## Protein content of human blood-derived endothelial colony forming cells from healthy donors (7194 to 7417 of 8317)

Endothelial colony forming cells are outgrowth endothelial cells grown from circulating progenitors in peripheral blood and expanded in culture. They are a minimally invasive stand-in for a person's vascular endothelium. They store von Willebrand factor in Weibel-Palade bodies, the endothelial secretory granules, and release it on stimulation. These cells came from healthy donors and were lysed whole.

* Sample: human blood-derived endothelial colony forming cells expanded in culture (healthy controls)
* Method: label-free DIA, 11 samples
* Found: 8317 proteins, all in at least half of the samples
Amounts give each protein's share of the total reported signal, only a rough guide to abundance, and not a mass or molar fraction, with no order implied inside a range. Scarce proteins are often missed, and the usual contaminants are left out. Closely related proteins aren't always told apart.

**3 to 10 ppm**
Acetylcholinesterase (ACHE); A disintegrin and metalloproteinase with thrombospondin motifs 15 (ADAMTS15); tRNA-specific adenosine deaminase 2 (ADAT2); Adenylate cyclase type 4 (ADCY4); Adenylosuccinate synthetase isozyme 1 (ADSS1); AF4/FMR2 family member 1 (AFF1); LIM domain-containing protein ajuba (AJUBA); UDP-N-acetylglucosamine transferase subunit ALG14 (ALG14); Nucleic acid dioxygenase ALKBH1 (ALKBH1); Alkaline phosphatase, tissue-nonspecific isozyme (ALPL); Anthrax toxin receptor 1 (ANTXR1); AP-5 complex subunit mu-1 (AP5M1); Androgen receptor (AR); Rho GTPase-activating protein 45 (ARHGAP45); Asporin (ASPN).
5-azacytidine-induced protein 2 (AZI2); N-acetyllactosaminide beta-1,3-N-acetylglucosaminyltransferase 2 (B3GNT2); Transcription regulator protein BACH1 (BACH1); Protein BANP (BANP); BBSome complex member BBS7 (BBS7); BCL2/adenovirus E1B 19 kDa protein-interacting protein 3 (BNIP3); Transcription factor IIIB 90 kDa subunit (BRF1); Protein BTG1 (BTG1); Protein C1orf43 (C1orf43); Phospholipid transfer protein C2CD2L (C2CD2L); UPF0462 protein C4orf33 (C4orf33); E3 SUMO-protein ligase CBX4 (CBX4); Coiled-coil domain-containing protein 149 (CCDC149); Centriolar coiled-coil protein of 110 kDa (CCP110); Centrosomal protein of 192 kDa (CEP192).
Centrosomal protein of 85 kDa (CEP85); Centrosomal protein of 97 kDa (CEP97); Cartilage intermediate layer protein 1 (CILP); Cyclin-dependent kinase 2-interacting protein (CINP); Cytoskeleton-associated protein 2 (CKAP2); Cyclin-dependent kinases regulatory subunit 1 (CKS1B); Centrobin (CNTROB); Copine-7 (CPNE7); CTD small phosphatase-like protein (CTDSPL); CUE domain-containing protein 1 (CUEDC1); Cytochrome P450 4X1 (CYP4X1); Cytokine-like protein 1 (CYTL1); Death-associated protein kinase 2 (DAPK2); DENN domain-containing protein 1A (DENND1A); DENN domain-containing protein 5A (DENND5A).
Protein DEPP1 (DEPP1); Dehydrogenase/reductase SDR family member 13 (DHRS13); Dixin (DIXDC1); Kinetochore-associated protein DSN1 homolog (DSN1); EGF-like repeat and discoidin I-like domain-containing protein 3 (EDIL3); EEF1A lysine methyltransferase 2 (EEF1AKMT2); ETS-related transcription factor Elf-2 (ELF2); Ectonucleoside triphosphate diphosphohydrolase 6 (ENTPD6); Endosome-associated-trafficking regulator 1 (ENTR1); DNA excision repair protein ERCC-6-like (ERCC6L); Ethanolamine kinase 1 (ETNK1); Exocyst complex component 3-like protein 2 (EXOC3L2); Coagulation factor VIII (F8); Fanconi anemia core complex-associated protein 100 (FAAP100); Protein FAM171B (FAM171B).
F-box/WD repeat-containing protein 5 (FBXW5); F-box/WD repeat-containing protein 8 (FBXW8); Forkhead box protein C1 (FOXC1); Forkhead box protein J2 (FOXJ2); Forkhead box protein P4 (FOXP4); 40S small subunit processome assembly factor 1 (FSAF1); Frizzled-4 (FZD4); Transcription factor GATA-6 (GATA6); Ganglioside-induced differentiation-associated protein 1 (GDAP1); Glutathione hydrolase 1 proenzyme (GGT1); DNA replication complex GINS protein SLD5 (GINS4); Glioma pathogenesis-related protein 1 (GLIPR1); G patch domain-containing protein 4 (GPATCH4); G protein pathway suppressor 2 (GPS2); Polyamine deacetylase HDAC10 (HDAC10).
Homocysteine-responsive endoplasmic reticulum-resident ubiquitin-like domain member 1 protein (HERPUD1); Transcription factor HES-1 (HES1); Hexosaminidase D (HEXD); Protein Hook homolog 2 (HOOK2); L-fucose dehydrogenase (HSD17B14); Checkpoint protein HUS1 (HUS1); Little elongation complex subunit 1 (ICE1); Non-homologous end joining factor IFFO1 (IFFO1/IFFO2); Intraflagellar transport protein 172 homolog (IFT172); Intraflagellar transport protein 46 homolog (IFT46); Intraflagellar transport protein 70A (IFT70A); Pro-interleukin-16 (IL16); Inhibitor of growth protein 1 (ING1); Ras GTPase-activating-like protein IQGAP3 (IQGAP3); KICSTOR complex protein ITFG2 (ITFG2).
Protein Jade-3 (JADE3); Probable JmjC domain-containing histone demethylation protein 2C (JMJD1C); Bifunctional peptidase and (3S)-lysyl hydroxylase JMJD7 (JMJD7); Josephin-2 (JOSD2); Histone acetyltransferase KAT2A (KAT2A); Kelch repeat and BTB domain-containing protein 4 (KBTBD4); BTB/POZ domain-containing protein KCTD17 (KCTD17); BTB/POZ domain-containing protein KCTD3 (KCTD3); Lysine-specific histone demethylase 2 (KDM1B); UPF0606 protein KIAA1549L (KIAA1549L); Kinesin-like protein KIF22 (KIF22); Kelch-like protein 12 (KLHL12); KICSTOR complex protein kaptin (KPTN); LETM1 domain-containing protein 1 (LETMD1); Low-density lipoprotein receptor-related protein 5 (LRP5).
Leucine-rich repeat-containing protein 28 (LRRC28); Lymphocyte antigen 96 (LY96); Leucine-zipper-like transcriptional regulator 1 (LZTR1); Mucosa-associated lymphoid tissue lymphoma translocation protein 1 (MALT1); Microtubule-associated protein 1A (MAP1A); Microtubule-associated serine/threonine-protein kinase 2 (MAST2); Methyl-CpG-binding domain protein 4 (MBD4); Membrane-bound transcription factor site-1 protease (MBTPS1); Mediator of RNA polymerase II transcription subunit 11 (MED11); Mediator of RNA polymerase II transcription subunit 13-like (MED13L); Mediator of RNA polymerase II transcription subunit 31 (MED31); Mitoguardin 2 (MIGA2); Allergin-1 (MILR1); Protein MIS12 homolog (MIS12); Molybdenum cofactor biosynthesis protein 1 (MOCS1).
Beta-soluble NSF attachment protein (NAPB); Protein NATD1 (NATD1); Endonuclease 8-like 2 (NEIL2); Neurogranin (NRGN); 28S rRNA (cytosine-C(5))-methyltransferase (NSUN5); 5'-nucleotidase domain-containing protein 3 (NT5DC3); Nucleotide triphosphate diphosphatase NUDT15 (NUDT15); Uridine diphosphate glucose pyrophosphatase NUDT22 (NUDT22); ORC ubiquitin ligase 1 (OBI1); Obscurin-like protein 1 (OBSL1); 2-oxoglutarate and iron-dependent oxygenase domain-containing protein 2 (OGFOD2); Protein OSCP1 (OSCP1); Platelet-activating factor acetylhydrolase 2, cytoplasmic (PAFAH2); POZ-, AT hook-, and zinc finger-containing protein 1 (PATZ1); Lymphokine-activated killer T-cell-originated protein kinase (PBK).
Pecanex-like protein 3 (PCNX3); Retrotransposon-derived protein PEG10 (PEG10); Peroxisomal membrane protein PEX13 (PEX13); Peroxisome assembly protein 26 (PEX26); Pleckstrin homology-like domain family A member 3 (PHLDA3); Phosphatidylinositol N-acetylglucosaminyltransferase subunit Q (PIGQ); Phosphoinositide-3-kinase-interacting protein 1 (PIK3IP1); E3 ubiquitin-protein ligase Praja-1 (PJA1); Homeobox protein PKNOX1 (PKNOX1); Plexin-A1 (PLXNA1); PMS1 protein homolog 1 (PMS1); DNA polymerase alpha catalytic subunit (POLA1); DNA-directed RNA polymerase, mitochondrial (POLRMT); Protein O-mannosyl-transferase 2 (POMT2); PR domain zinc finger protein 2 (PRDM2).
Pseudouridylate synthase PUS7L (PUS7L); PWWP domain-containing DNA repair factor 3A (PWWP3A); Peroxisomal membrane protein 4 (PXMP4); Coiled-coil domain-containing protein R3HCC1L (R3HCC1L); Ras-related protein Rab-15 (RAB15); Rab-3A-interacting protein (RAB3IP); Ribokinase (RBKS); ATP-dependent DNA helicase Q5 (RECQL5); Rhomboid domain-containing protein 3 (RHBDD3); Rho-related BTB domain-containing protein 3 (RHOBTB3); Receptor-interacting serine/threonine-protein kinase 3 (RIPK3); E3 ubiquitin-protein ligase RLIM (RLIM); 2-5A-dependent ribonuclease (RNASEL); E3 ubiquitin-protein ligase RNF146 (RNF146); Putative RNA polymerase II subunit B1 CTD phosphatase RPAP2 (RPAP2).
Ribosomal RNA processing protein 36 homolog (RRP36); Lysine-specific demethylase RSBN1L (RSBN1L); Protein Bop (RTL10); RUN domain-containing protein 1 (RUNDC1); Histone deacetylase complex subunit SAP30 (SAP30); Epsilon-sarcoglycan (SGCE); Serine/threonine-protein kinase SIK2 (SIK2); Reduced folate transporter (SLC19A1); Sodium-dependent phosphate transporter 2 (SLC20A2); Solute carrier family 26 member 6 (SLC26A6); Transcription factor Sp3 (SP3); Spermatogenesis-associated protein 2-like protein (SPATA2L); Kinetochore protein Spc25 (SPC25); Protein Spindly (SPDL1); CMP-N-acetylneuraminate-beta-galactosamide-alpha-2,3-sialyltransferase 2 (ST3GAL2).
Transcriptional adapter 1 (TADA1); Transmembrane anterior posterior transformation protein 1 homolog (TAPT1); Protein TASOR 2 (TASOR2); TBC1 domain family member 25 (TBC1D25); TANK-binding kinase 1-binding protein 1 (TBKBP1); Terminal nucleotidyltransferase 4B (TENT4B); AP-4 complex accessory subunit Tepsin (TEPSIN); Transcription factor EB (TFEB); Thrombospondin-3 (THBS3); Endosomal/lysosomal proton channel TMEM175 (TMEM175); Transmembrane protein 185B (TMEM185B); Transmembrane protein 39B (TMEM39B); Transmembrane protein 50A (TMEM50A); Protein O-mannosyl-transferase TMTC4 (TMTC4); Tumor necrosis factor ligand superfamily member 10 (TNFSF10).
DNA topoisomerase 2-alpha (TOP2A); Trophoblast glycoprotein (TPBG); TNF receptor-associated factor 5 (TRAF5); Hamartin (TSC1); tRNA-splicing endonuclease subunit Sen54 (TSEN54); Tetratricopeptide repeat protein 14 (TTC14); Tetratricopeptide repeat protein 33 (TTC33); Transcription termination factor 1 (TTF1); Twinkle mtDNA helicase (TWNK); E3 ubiquitin-protein ligase UHRF1 (UHRF1); Protein unc-13 homolog D (UNC13D); Putative E3 ubiquitin-protein ligase UNKL (UNKL); Ubiquitin carboxyl-terminal hydrolase 22 (USP22); Ubiquitin carboxyl-terminal hydrolase 38 (USP38); Probable U3 small nucleolar RNA-associated protein 11 (UTP11).
rRNA-processing protein UTP23 homolog (UTP23); Intermembrane lipid transfer protein VPS13B (VPS13B); Intermembrane lipid transfer protein VPS13D (VPS13D); GATOR2 complex protein WDR24 (WDR24); WD repeat-containing protein 54 (WDR54); Zinc finger CCCH domain-containing protein 10 (ZC3H10); AN1-type zinc finger protein 3 (ZFAND3); AN1-type zinc finger protein 5 (ZFAND5); Zinc finger protein 64 (ZFP64); Zinc fingers and homeoboxes protein 3 (ZHX3); Zinc finger protein 280C (ZNF280C); Zinc finger protein 281 (ZNF281); Zinc finger protein 384 (ZNF384); Box C/D snoRNA protein 1 (ZNHIT6).